## Carbonic anhydrase 6 (Ca6) in Mus musculus

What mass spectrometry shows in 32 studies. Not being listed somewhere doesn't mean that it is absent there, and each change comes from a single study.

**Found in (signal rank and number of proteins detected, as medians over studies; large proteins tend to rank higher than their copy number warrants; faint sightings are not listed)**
* submandibular gland | no. 21 of 3900 (1 study)
* saliva | no. 26 of 2700 (1 study)
* tear fluid | no. 20 of 1300 (2 studies, 5 to 35)
* feces | no. 14 of 560 (2 studies, 12 to 16)
* oral lavage | no. 13 of 200 (1 study)
* cecal contents (microbial community with Mus musculus) | no. 42 of 1800 (1 study)
* feces (Mus musculus with microbial community) | no. 14 of 170 (1 study)
* feces (microbial community with Mus musculus) | no. 26 of 500 (4 studies, 8 to 360)
* urine | no. 340 of 600 (4 studies, 42 to 500)
* cecum | no. 1000 of 4200 (1 study)
* B16 cells | no. 1500 of 5600 (1 study)
* paw skin | no. 3000 of 6900 (2 studies, 2700 to 3300)
* jejunum | no. 4200 of 7600 (2 studies, 2500 to 6000)

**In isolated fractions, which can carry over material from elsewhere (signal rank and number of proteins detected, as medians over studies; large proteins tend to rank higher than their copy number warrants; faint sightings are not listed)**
* feces, extracellular proteins (Mus musculus with microbial community) | no. 6 of 370 (1 study)
* cancer-associated fibroblasts, culture medium | no. 140 of 3400 (1 study)
* lung, extracellular vesicles | no. 200 of 2600 (1 study)
* blood serum, depleted of abundant proteins | no. 170 of 1700 (2 studies, 140 to 190)
* B16-F10 cells, extracellular vesicles | no. 200 of 1400 (2 studies, 160 to 230)
* Tm1 cells, culture medium | no. 170 of 940 (1 study)
* B16-F1 cells, extracellular vesicles | no. 300 of 1500 (1 study)

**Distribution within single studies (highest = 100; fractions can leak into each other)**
* paw skin 100, dorsal spinal cord 10

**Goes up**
* back skin of adult mice | cligosiban vs vehicle gel, both with imiquimod | 3x (n=6)
* tear fluid of C57BL/6 mice | aged vs young, in males | 2.5x (n=11)

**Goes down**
* faeces of mice | 2'-fucosyllactose supplementation vs none, both on a high-fat diet | 2.5x (n=9)
* allograft tumors of mouse melanoma cells grown in C57BL/6 mice | Ndufs4 knockout vs non-targeting control | 7.8x (n=4)
* back skin of adult mice | imiquimod with vehicle gel vs vehicle gel only | 4.2x (n=6)